== Homo sapiens Pyrroline-5-carboxylate reductase (PYCRL) ==

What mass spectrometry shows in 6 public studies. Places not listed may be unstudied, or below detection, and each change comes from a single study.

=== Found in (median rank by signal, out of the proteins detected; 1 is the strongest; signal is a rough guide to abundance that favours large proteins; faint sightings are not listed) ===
- RPMI 8226 cells  rank 700 of 1600 (1 study)
- JSQ-3 cells  rank 1500 of 3300 (1 study)
- SCC61 cells  rank 1900 of 3300 (1 study)
- T2 cells  rank 2800 of 4700 (1 study)
- bone marrow mesenchymal stem cells  rank 3500 of 7100 (1 study)
- osteoblasts  rank 3600 of 7100 (1 study)
- osteosarcoma cells  rank 3900 of 7100 (1 study)
- K562 cells  rank 4000 of 6100 (1 study)
- giant cell tumor of bone cells  rank 4300 of 7000 (1 study)

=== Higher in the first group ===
- H-RAS G12V transformation vs hTERT/SV40 immortalized cells, in human TIG-3 diploid fibroblast lines: 2.4-fold (n=3)